# Saccharomyces cerevisiae UTP14, U3 small nucleolar RNA-associated protein 14

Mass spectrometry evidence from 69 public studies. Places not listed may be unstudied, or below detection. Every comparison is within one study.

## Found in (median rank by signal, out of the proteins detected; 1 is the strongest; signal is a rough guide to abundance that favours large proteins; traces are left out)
cultured cells | #1200 of 3400 (58 studies, middle half 980 to 1600)

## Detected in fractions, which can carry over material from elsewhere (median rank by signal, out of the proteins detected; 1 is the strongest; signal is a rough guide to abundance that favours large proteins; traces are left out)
cultured cells, chromatin | #340 of 4300 (2 studies, 300 to 380)
cultured cells, crude membranes | #330 of 3500 (1 study)
cultured cells, ER membranes, Rtn1 immunoisolation | #280 of 1600 (1 study)
cultured cells, nucleus | #430 of 3400 (1 study)
cultured cells, 78,000 g pellet | #620 of 2800 (1 study)
cultured cells, insoluble fraction | #650 of 2800 (1 study)
cultured cells, soluble fraction | #670 of 2700 (1 study)
cultured cells, 24,000 g pellet | #950 of 3400 (1 study)

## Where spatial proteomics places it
nucleus | yeast cells

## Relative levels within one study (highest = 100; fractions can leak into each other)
fractions of cultured cells: ER membranes, Rtn1 immunoisolation 100, crude membranes 46, whole 27, carbonate-washed membranes 12
fractions of cultured cells: 78,000 g pellet 100, 24,000 g pellet 73, 1,000 g pellet 52, cytosol 51, down to 3,000 g pellet 34

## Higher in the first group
Saccharomyces cerevisiae cells; 30 min recovery vs YPE growth, wild type: 1.6× (n=3)
Saccharomyces cerevisiae cells; 2 h recovery vs YPE growth, wild type: 2.1× (n=3)

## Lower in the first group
wild-type Saccharomyces cerevisiae cells grown in SCD medium; tunicamycin (4 h) vs untreated: 2.4× (n=4)
wild-type Saccharomyces cerevisiae cells grown in SCD medium; rpn4 deletion vs wild type, both untreated: 1.5× (n=4)
wild-type Saccharomyces cerevisiae cells grown in SCD medium; tunicamycin (4 h) vs untreated, in rpn4 deletion cells: 1.7× (n=4)
Saccharomyces cerevisiae cells grown in synthetic complete glucose medium; ups1Δ vs wild type: 1.8× (n=4)
chromatin fraction of alpha-factor G1-arrested Saccharomyces cerevisiae cells; Zeocin vs untreated, in wild-type cells: 2.5× (n=3)
Saccharomyces cerevisiae cells; 42 °C for 60 min vs 25 °C, Hsf1-depleted Msn2/4-deleted cells: 1.9× (n=3)
Saccharomyces cerevisiae cells; 37 °C for 60 min vs 25 °C, Hsf1-depleted Msn2/4-deleted cells: 2.2× (n=3)
whole-cell homogenate of Saccharomyces cerevisiae (strain SSY122) cells grown in SCD medium; 2 ug/ml tunicamycin (3 h) vs untreated: 2.1× (n=3)

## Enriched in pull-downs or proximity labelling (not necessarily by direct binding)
anti-GFP pull-downs from rapamycin-treated Saccharomyces cerevisiae cells; eGFP-Atg8 pull-down (wild-type Ede1) vs untagged control: 4.3× (n=4)
anti-GFP pull-downs from rapamycin-treated Saccharomyces cerevisiae cells; eGFP-Atg8 pull-down (Ede1 AIM mutant) vs untagged control: 6.1× (n=4)
GFP-Trap pull-downs from baker's yeast cells; Pwp2-GFP pull-down vs GFP alone, both with empty vector: 4.2× (n=4)
GFP-Trap pull-downs from baker's yeast cells; Pwp2-GFP pull-down vs GFP alone, both with b2-DHFR clogger induced: 4× (n=4)
GFP-Trap pull-downs from baker's yeast cells; Utp18-GFP pull-down vs GFP alone, both with empty vector: 4.3× (n=4)
GFP-Trap pull-downs from baker's yeast cells; Utp18-GFP pull-down vs GFP alone, both with b2-DHFR clogger induced: 4.2× (n=4)
streptavidin pull-downs from biotin-labelled Saccharomyces cerevisiae cells treated with rapamycin (200 ng/ml, 30 min); TurboID-V5-Rts3 vs TurboID-V5-Envy: 2.1× (n=3)

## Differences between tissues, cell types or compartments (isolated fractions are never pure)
Saccharomyces cerevisiae cells expressing Elo3 bait grown in SCD complete medium; Elo3-isolated ER membranes vs whole cell lysate: 2.7× lower (n=3)
Saccharomyces cerevisiae cells expressing Rtn1 bait grown in SCD complete medium; Rtn1-isolated ER membranes vs whole cell lysate: 2.9× lower (n=3)

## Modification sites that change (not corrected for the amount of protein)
S151 phosphorylation (Q04500): Saccharomyces cerevisiae BY4741 cells; starvation vs exponential growth: 4.4× lower (n=2)
S34 phosphorylation (Q04500): Saccharomyces cerevisiae cells grown in SD medium; 8 days of starvation vs exponential growth, both untreated: 11× lower (n=3)
S35 phosphorylation (Q04500): Saccharomyces cerevisiae cells grown in synthetic dextrose complete medium; rapamycin for 1 h vs untreated, in npr1 deletion cells: 1.7× lower (n=3)
S35 phosphorylation (Q04500): Saccharomyces cerevisiae cells grown in SD medium; 8 days of starvation vs exponential growth, both untreated: 12× lower (n=3)
S35 phosphorylation (Q04500): Saccharomyces cerevisiae BY4741 cells; starvation vs exponential growth: 5.3× lower (n=2)
S423 phosphorylation (Q04500): Saccharomyces cerevisiae cells grown in synthetic dextrose complete medium; rapamycin for 1 h vs untreated, in npr1 deletion cells: 3.7× lower (n=3)
S423 phosphorylation (Q04500): Saccharomyces cerevisiae cells grown in SD medium; 8 days of starvation vs exponential growth, both untreated: 4.5× lower (n=3)
S423 phosphorylation (Q04500): Saccharomyces cerevisiae wild-type cells grown in synthetic dextrose complete medium; nitrogen starvation vs exponential growth, wild type: 2.3× lower (n=6)
S423 phosphorylation (Q04500): Saccharomyces cerevisiae BY4741 cells; starvation vs exponential growth: 7.5× lower (n=2)
S424 phosphorylation (Q04500): Saccharomyces cerevisiae cells grown in synthetic dextrose complete medium; rapamycin for 1 h vs untreated, in npr1 deletion cells: 2× lower (n=3)
S424 phosphorylation (Q04500): Saccharomyces cerevisiae cells grown in SD medium; 8 days of starvation vs exponential growth, both untreated: 3.8× lower (n=3)
S424 phosphorylation (Q04500): Saccharomyces cerevisiae wild-type cells grown in synthetic dextrose complete medium; nitrogen starvation vs exponential growth, wild type: 1.8× lower (n=6)
S424 phosphorylation (Q04500): Saccharomyces cerevisiae BY4741 cells; starvation vs exponential growth: 7.2× lower (n=2)
S488 phosphorylation (Q04500): Saccharomyces cerevisiae BY4741 cells; starvation vs exponential growth: 6.1× lower (n=2)
S500 phosphorylation (Q04500): Saccharomyces cerevisiae cells grown in SD medium; heat shock vs exponential growth, both untreated: 2.5× lower (n=3)
S500 phosphorylation (Q04500): Saccharomyces cerevisiae BY4741 cells; starvation vs exponential growth: 18× lower (n=2)
S562 phosphorylation (Q04500): Saccharomyces cerevisiae BY4741 cells; starvation vs exponential growth: 2.6× lower (n=2)
S640 phosphorylation (Q04500): Saccharomyces cerevisiae BY4741 cells; starvation vs exponential growth: quantified only in Exponential (n=2)
S668 phosphorylation (Q04500): Saccharomyces cerevisiae cells grown in SD medium; heat shock vs exponential growth, both untreated: 2.9× higher (n=3)
S668 phosphorylation (Q04500): Saccharomyces cerevisiae BY4741 cells; starvation vs exponential growth: 7.2× lower (n=2)
S726 phosphorylation (Q04500): Saccharomyces cerevisiae wild-type cells grown in synthetic dextrose complete medium; nitrogen starvation vs exponential growth, wild type: 2.4× lower (n=6)
S738 phosphorylation (Q04500): Saccharomyces cerevisiae BY4741 cells; starvation vs exponential growth: 3.3× lower (n=2)
T582 phosphorylation (Q04500): Saccharomyces cerevisiae cells grown in synthetic dextrose complete medium; rim15 deletion vs wild type, both treated with rapamycin for 1 h: 2.3× lower (n=3)